Title: Cricetulus griseus Rpl3 – 60S ribosomal protein L3

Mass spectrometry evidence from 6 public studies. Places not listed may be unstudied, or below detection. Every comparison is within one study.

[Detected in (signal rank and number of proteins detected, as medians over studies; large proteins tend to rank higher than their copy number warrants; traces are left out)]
* CHO-K1 cells — no. 50 of 3000 (5 studies, 18 to 400)
* CHO-K1GS cells — no. 82 of 4700 (1 study)
* CHO cells — no. 60 of 1100 (1 study)

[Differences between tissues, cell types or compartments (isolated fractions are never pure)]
* Cricetulus griseus CHO-K1 cells | small extracellular vesicles vs microvesicles, late death phase | 6.1x lower (n=2)
* Cricetulus griseus CHO-K1 cells | small extracellular vesicles vs soluble host cell protein, late death phase | quantified only in EV late death (n=2)